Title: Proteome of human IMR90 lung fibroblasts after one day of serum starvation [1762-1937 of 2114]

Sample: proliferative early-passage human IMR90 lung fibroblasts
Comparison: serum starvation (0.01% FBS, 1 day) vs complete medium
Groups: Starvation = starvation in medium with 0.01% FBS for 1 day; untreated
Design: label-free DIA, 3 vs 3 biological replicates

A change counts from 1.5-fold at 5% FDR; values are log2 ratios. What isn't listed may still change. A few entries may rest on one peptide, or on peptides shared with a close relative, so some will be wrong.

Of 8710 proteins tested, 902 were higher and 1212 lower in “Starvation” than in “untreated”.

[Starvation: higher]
Na(+)/H(+) exchange regulatory cofactor NHE-RF1 (NHERF1)  +0.6, 3/3 agree, q=0.0002
RILP-like protein 1 (RILPL1)  +0.6, 3/3 agree, q=4e-05
Phospholipid phosphatase 1 (PLPP1)  +0.6, 3/3 agree, q=0.0002
Membrane-associated phosphatidylinositol transfer protein 1 (PITPNM1)  +0.6, 3/3 agree, q=0.004
Transmembrane anterior posterior transformation protein 1 homolog (TAPT1)  +0.6, 3/3 agree, q=8e-05
Acylphosphatase-2 (ACYP2)  +0.6, 3/3 agree, q=0.005
Sphingosine-1-phosphate lyase 1 (SGPL1)  +0.6, 3/3 agree, q=1e-05
Mitogen-activated protein kinase 7 (MAPK7)  +0.6, 3/3 agree, q=0.0006
Antiviral innate immune response effector IFIT1 (IFIT1)  +0.6, 3/3 agree, q=0.0002
ER membrane protein complex subunit 6 (EMC6)  +0.6, 3/3 agree, q=0.003
Inactive tyrosine-protein kinase 7 (PTK7)  +0.6, 3/3 agree, q=0.0002
N-acetylgalactosamine-6-sulfatase (GALNS)  +0.6, 3/3 agree, q=6e-05
Threonine--tRNA ligase 1, cytoplasmic (TARS1)  +0.6, 3/3 agree, q=2e-06
TBC1 domain family member 2B (TBC1D2B)  +0.6, 3/3 agree, q=0.0001
Dehydrogenase/reductase SDR family member 6 (BDH2)  +0.6, 3/3 agree, q=7e-05
Insulin-degrading enzyme (IDE)  +0.6, 3/3 agree, q=5e-06
High mobility group nucleosome-binding domain-containing protein 5 (HMGN5)  +0.6, 3/3 agree, q=0.01
Sodium-dependent phosphate transporter 1 (SLC20A1)  +0.6, 3/3 agree, q=8e-05
HCLS1-binding protein 3 (HS1BP3)  +0.6, 3/3 agree, q=3e-05
Peptidyl-prolyl cis-trans isomerase C (PPIC)  +0.6, 3/3 agree, q=0.0006
BTB/POZ domain-containing protein KCTD15 (KCTD15)  +0.6, 3/3 agree, q=0.002
Coiled-coil domain-containing protein 91 (CCDC91)  +0.6, 3/3 agree, q=6e-05
Mesoderm-specific transcript homolog protein (MEST)  +0.6, 3/3 agree, q=1e-05
N-acetylneuraminate-9-phosphate synthase (NANS)  +0.6, 3/3 agree, q=2e-05
Serine/threonine-protein kinase Nek9 (NEK9)  +0.6, 3/3 agree, q=1e-05
UROS  +0.6, 3/3 agree, q=0.0005
Plasma membrane ascorbate-dependent reductase CYBRD1 (CYBRD1)  +0.6, 3/3 agree, q=3e-05
Protein NipSnap homolog 1 (NIPSNAP1)  +0.6, 3/3 agree, q=4e-05
Flavin reductase (NADPH) (BLVRB)  +0.6, 3/3 agree, q=7e-05
Diphosphoinositol polyphosphate phosphohydrolase 1 (NUDT3)  +0.6, 3/3 agree, q=0.0008
Ras-related GTP-binding protein C (RRAGC)  +0.6, 3/3 agree, q=0.0001
Caspase-7 (CASP7)  +0.6, 3/3 agree, q=7e-05
E3 ubiquitin-protein ligase Praja-1 (PJA1)  +0.6, 3/3 agree, q=0.01
Serine hydroxymethyltransferase, mitochondrial (SHMT2)  +0.6, 3/3 agree, q=6e-06
Ubiquitin carboxyl-terminal hydrolase 20 (USP20)  +0.6, 3/3 agree, q=0.02
Copper-transporting ATPase 1 (ATP7A)  +0.6, 3/3 agree, q=4e-05
Fibulin-5 (FBLN5)  +0.6, 3/3 agree, q=0.0009
[Pyruvate dehydrogenase [acetyl-transferring]]-phosphatase 1, mitochondrial (PDP1)  +0.6, 3/3 agree, q=3e-05
Adenosine deaminase (ADA)  +0.6, 3/3 agree, q=0.0007
Eukaryotic translation initiation factor 2-alpha kinase 3 (EIF2AK3)  +0.6, 3/3 agree, q=0.0009
Sideroflexin-4 (SFXN4)  +0.6, 3/3 agree, q=0.0003
Glucosamine-6-phosphate deaminase 1 (GNPDA1)  +0.6, 3/3 agree, q=6e-06
Oxidation resistance protein 1 (OXR1)  +0.6, 3/3 agree, q=4e-05
Glutamate--cysteine ligase regulatory subunit (GCLM)  +0.6, 3/3 agree, q=0.002
Leukotriene A-4 hydrolase (LTA4H)  +0.6, 3/3 agree, q=1e-05
Cytosolic non-specific dipeptidase (CNDP2)  +0.6, 3/3 agree, q=2e-06
Zinc phosphodiesterase ELAC protein 1 (ELAC1)  +0.6, 3/3 agree, q=0.007
Protein MMP24OS (MMP24OS)  +0.6, 3/3 agree, q=0.03
Methylglutaconyl-CoA hydratase, mitochondrial (AUH)  +0.6, 3/3 agree, q=3e-05
HEAT repeat-containing protein 5A (HEATR5A)  +0.6, 3/3 agree, q=0.0001
MOB kinase activator 3C (MOB3C)  +0.6, 3/3 agree, q=0.004
Protein disulfide-isomerase A5 (PDIA5)  +0.6, 3/3 agree, q=9e-06
Biogenesis of lysosome-related organelles complex 1 subunit 1 (BLOC1S1)  +0.6, 3/3 agree, q=4e-05
Dysbindin (DTNBP1)  +0.6, 3/3 agree, q=0.002
Thioredoxin reductase 2, mitochondrial (TXNRD2)  +0.6, 3/3 agree, q=7e-05
Protein deacetylase HDAC6 (HDAC6)  +0.6, 3/3 agree, q=8e-06
Copine-7 (CPNE7)  +0.6, 3/3 agree, q=0.0001
N-alpha-acetyltransferase 80 (NAA80)  +0.6, 3/3 agree, q=0.02
Presenilin-associated rhomboid-like protein, mitochondrial (PARL)  +0.6, 3/3 agree, q=0.001
Oxysterol-binding protein 1 (OSBP)  +0.6, 3/3 agree, q=1e-05
Shootin-1 (SHTN1)  +0.6, 3/3 agree, q=0.02
Haloacid dehalogenase-like hydrolase domain-containing protein 2 (HDHD2)  +0.6, 3/3 agree, q=6e-06
1,4-alpha-glucan-branching enzyme (GBE1)  +0.6, 3/3 agree, q=5e-05
C9orf64  +0.6, 3/3 agree, q=0.0001
3',5'-cyclic-AMP phosphodiesterase 4B (PDE4B)  +0.6, 3/3 agree, q=0.006
Cellular tumor antigen p53 (TP53)  +0.6, 3/3 agree, q=0.04
Deoxyribonuclease-2-alpha (DNASE2)  +0.6, 3/3 agree, q=8e-06
Glutamate dehydrogenase 1, mitochondrial (GLUD1)  +0.6, 3/3 agree, q=0.0002
Protein PALS2 (PALS2)  +0.6, 3/3 agree, q=7e-05
Membrane-associated progesterone receptor component 2 (PGRMC2)  +0.6, 3/3 agree, q=0.0001
BLOC-1-related complex subunit 5 (BORCS5)  +0.6, 3/3 agree, q=0.001
NAD-dependent protein deacetylase sirtuin-3, mitochondrial (SIRT3)  +0.6, 3/3 agree, q=0.0002
O-phosphoseryl-tRNA(Sec) selenium transferase (SEPSECS)  +0.6, 3/3 agree, q=0.03
Tetratricopeptide repeat protein 8 (TTC8)  +0.6, 3/3 agree, q=0.02
Alpha-2-macroglobulin receptor-associated protein (LRPAP1)  +0.6, 3/3 agree, q=5e-06
DNA damage-regulated autophagy modulator protein 1 (DRAM1)  +0.6, 3/3 agree, q=0.01
Ubiquitin/ISG15-conjugating enzyme E2 L6 (UBE2L6)  +0.6, 3/3 agree, q=0.0003
Protein C19orf12 (C19orf12)  +0.6, 3/3 agree, q=0.0001
Tetratricopeptide repeat protein 19, mitochondrial (TTC19)  +0.6, 3/3 agree, q=0.009
FERM domain-containing protein 8 (FRMD8)  +0.6, 3/3 agree, q=0.0002
Espin-like protein (ESPNL)  +0.6, 3/3 agree, q=0.03
Metal transporter CNNM4 (CNNM4)  +0.6, 3/3 agree, q=0.004
Inactive tyrosine-protein kinase transmembrane receptor ROR1 (ROR1)  +0.6, 3/3 agree, q=0.002
Cytosolic arginine sensor for mTORC1 subunit 2 (CASTOR2)  +0.6, 3/3 agree, q=0.0002
Galactocerebrosidase (GALC)  +0.6, 3/3 agree, q=0.002
Histone deacetylase complex subunit SAP30L (SAP30L)  +0.6, 3/3 agree, q=0.0006
Actin-binding protein WASF3 (WASF3)  +0.6, 3/3 agree, q=0.02
Interferon gamma receptor 1 (IFNGR1)  +0.6, 3/3 agree, q=0.0001

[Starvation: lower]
Structural maintenance of chromosomes protein 6 (SMC6)  -0.7, 3/3 agree, q=6e-05
HMG box transcription factor BBX (BBX)  -0.7, 3/3 agree, q=0.002
Cell cycle checkpoint control protein RAD9A (RAD9A)  -0.7, 3/3 agree, q=0.006
mRNA turnover protein 4 homolog (MRTO4)  -0.7, 3/3 agree, q=2e-06
Nuclear envelope pore membrane protein POM 121 (POM121)  -0.7, 3/3 agree, q=0.0006
Pre-mRNA-splicing factor CWC25 homolog (CWC25)  -0.7, 3/3 agree, q=0.002
Bromodomain-containing protein 4 (BRD4)  -0.7, 3/3 agree, q=0.0002
Centrosome-associated protein ALMS1 (ALMS1)  -0.7, 3/3 agree, q=0.001
Leukocyte receptor cluster member 1 (LENG1)  -0.7, 3/3 agree, q=0.007
Ubiquitin-like FUBI-ribosomal protein eS30 fusion protein (FAU)  -0.7, 3/3 agree, q=0.002
Ribonuclease H1 (RNASEH1)  -0.7, 3/3 agree, q=0.002
Sodium bicarbonate cotransporter 3 (SLC4A7)  -0.7, 3/3 agree, q=3e-05
Transcription factor BTF3 (BTF3)  -0.7, 3/3 agree, q=2e-05
Protein NEDD1 (NEDD1)  -0.7, 3/3 agree, q=0.0001
DNA-directed RNA polymerase III subunit RPC9 (CRCP)  -0.7, 3/3 agree, q=0.01
Transcription termination factor 3, mitochondrial (MTERF3)  -0.7, 3/3 agree, q=6e-05
Transmembrane protein 161B (TMEM161B)  -0.7, 3/3 agree, q=0.02
DDB1- and CUL4-associated factor 15 (DCAF15)  -0.7, 3/3 agree, q=0.01
PI-PLC X domain-containing protein 1 (PLCXD1)  -0.7, 3/3 agree, q=0.02
FACT complex subunit SPT16 (SUPT16H)  -0.7, 3/3 agree, q=2e-06
Exportin-5 (XPO5)  -0.7, 3/3 agree, q=2e-06
Mediator of RNA polymerase II transcription subunit 26 (MED26)  -0.7, 3/3 agree, q=0.003
Protein Smaug homolog 2 (SAMD4B)  -0.7, 3/3 agree, q=0.0001
Bromodomain-containing protein 2 (BRD2)  -0.7, 3/3 agree, q=0.0007
Protein DEK (DEK)  -0.7, 3/3 agree, q=4e-06
Dr1-associated corepressor (DRAP1)  -0.7, 3/3 agree, q=5e-06
Exosome complex component 10 (EXOSC10)  -0.7, 3/3 agree, q=3e-05
Chromatin modification-related protein MEAF6 (MEAF6)  -0.7, 3/3 agree, q=0.03
Membrane-associated guanylate kinase, WW and PDZ domain-containing protein 1 (MAGI1)  -0.7, 3/3 agree, q=0.0003
Tetratricopeptide repeat protein 13 (TTC13)  -0.7, 3/3 agree, q=0.0002
EEF1A lysine methyltransferase 2 (EEF1AKMT2)  -0.7, 3/3 agree, q=0.007
Protein LTV1 homolog (LTV1)  -0.7, 3/3 agree, q=5e-05
SWI/SNF-related matrix-associated actin-dependent regulator of chromatin subfamily E member 1-related (HMG20B)  -0.7, 3/3 agree, q=0.0001
Chromodomain Y-like protein (CDYL)  -0.7, 3/3 agree, q=0.002
MAD2L1-binding protein (MAD2L1BP)  -0.7, 3/3 agree, q=0.0002
Protein HGH1 homolog (HGH1)  -0.7, 3/3 agree, q=2e-05
Cytochrome c oxidase subunit 5B, mitochondrial (COX5B)  -0.7, 3/3 agree, q=5e-05
Beta-secretase 1 (BACE1)  -0.7, 3/3 agree, q=0.0002
Poly(A) polymerase gamma (PAPOLG)  -0.7, 3/3 agree, q=0.004
Collagen alpha-1(I) chain (COL1A1)  -0.7, 3/3 agree, q=0.003
Cyclin-Q (CCNQ)  -0.7, 3/3 agree, q=0.04
E3 SUMO-protein ligase PIAS1 (PIAS1)  -0.7, 3/3 agree, q=0.04
Inhibitor of growth protein 5 (ING5)  -0.7, 3/3 agree, q=0.02
E3 ubiquitin-protein ligase Jade-2 (JADE2)  -0.7, 3/3 agree, q=0.04
M-phase phosphoprotein 6 (MPHOSPH6)  -0.7, 3/3 agree, q=6e-05
DNA-directed RNA polymerase II subunit RPB4 (POLR2D)  -0.7, 3/3 agree, q=0.0002
Ubiquitin carboxyl-terminal hydrolase 3 (USP3)  -0.7, 3/3 agree, q=0.0004
DNA-directed RNA polymerase III subunit RPC6 (POLR3F)  -0.7, 3/3 agree, q=0.002
Cyclin-dependent kinase 7 (CDK7)  -0.7, 3/3 agree, q=3e-05
Selenoprotein K (SELENOK)  -0.7, 3/3 agree, q=0.01
E3 SUMO-protein ligase NSE2 (NSMCE2)  -0.7, 3/3 agree, q=0.001
Serine/threonine-protein phosphatase 2A regulatory subunit B'' subunit alpha (PPP2R3A)  -0.7, 3/3 agree, q=6e-06
E3 SUMO-protein ligase PIAS2 (PIAS2)  -0.7, 3/3 agree, q=0.004
CGG triplet repeat-binding protein 1 (CGGBP1)  -0.7, 3/3 agree, q=0.0001
Cysteine protease ATG4C (ATG4C)  -0.7, 2/2 agree, q=0.03
Cilia- and flagella-associated protein 97 (CFAP97)  -0.7, 3/3 agree, q=0.005
Sodium-dependent multivitamin transporter (SLC5A6)  -0.7, 3/3 agree, q=0.0005
THAP domain-containing protein 3 (THAP3)  -0.7, 3/3 agree, q=0.05
Friend leukemia integration 1 transcription factor (FLI1)  -0.7, 2/2 agree, q=0.03
Immediate early response gene 5 protein (IER5)  -0.7, 3/3 agree, q=0.02
Ceramide-1-phosphate transfer protein (CPTP)  -0.7, 3/3 agree, q=0.02
A disintegrin and metalloproteinase with thrombospondin motifs 2 (ADAMTS2)  -0.7, 3/3 agree, q=0.0007
Histone-lysine N-methyltransferase 2C (KMT2C)  -0.7, 3/3 agree, q=0.002
Metastasis-associated protein MTA2 (MTA2)  -0.7, 3/3 agree, q=5e-06
ATP-dependent RNA helicase DDX51 (DDX51)  -0.7, 3/3 agree, q=1e-05
NGFI-A-binding protein 1 (NAB1)  -0.7, 3/3 agree, q=0.02
Histone deacetylase 2 (HDAC2)  -0.7, 3/3 agree, q=8e-06
E3 ubiquitin-protein ligase BRE1B (RNF40)  -0.7, 3/3 agree, q=0.0002
JmjC domain-containing protein 8 (JMJD8)  -0.7, 3/3 agree, q=0.0007
Cytochrome c oxidase subunit 5A, mitochondrial (COX5A)  -0.7, 3/3 agree, q=7e-06
Dehydrodolichyl diphosphate synthase complex subunit DHDDS (DHDDS)  -0.7, 3/3 agree, q=0.0002
Afadin- and alpha-actinin-binding protein (SSX2IP)  -0.7, 2/2 agree, q=0.006
FACT complex subunit SSRP1 (SSRP1)  -0.7, 3/3 agree, q=4e-06
Mediator of RNA polymerase II transcription subunit 11 (MED11)  -0.7, 3/3 agree, q=0.05
Gem-associated protein 4 (GEMIN4)  -0.7, 3/3 agree, q=3e-05
Protein FAM32A (FAM32A)  -0.7, 3/3 agree, q=0.0001
Zinc finger protein GLI2 (GLI2)  -0.7, 3/3 agree, q=0.0002
ATP-dependent RNA helicase DDX50 (DDX50)  -0.7, 3/3 agree, q=9e-06
Cell cycle checkpoint protein RAD17 (RAD17)  -0.6, 3/3 agree, q=0.004
Desumoylating isopeptidase 1 (DESI1)  -0.6, 3/3 agree, q=0.0006
Transcription factor Sp3 (SP3)  -0.6, 3/3 agree, q=0.004
Mesoderm induction early response protein 1 (MIER1)  -0.6, 3/3 agree, q=7e-05
Metalloreductase STEAP3 (STEAP3)  -0.6, 3/3 agree, q=3e-05
Zinc finger MYM-type protein 3 (ZMYM3)  -0.6, 3/3 agree, q=0.001
Transcription initiation factor TFIID subunit 6 (TAF6)  -0.6, 3/3 agree, q=0.0001
Transmembrane protein 50B (TMEM50B)  -0.6, 3/3 agree, q=0.04
Zinc finger protein 462 (ZNF462)  -0.6, 3/3 agree, q=0.003
PMS1 protein homolog 1 (PMS1)  -0.6, 3/3 agree, q=0.0006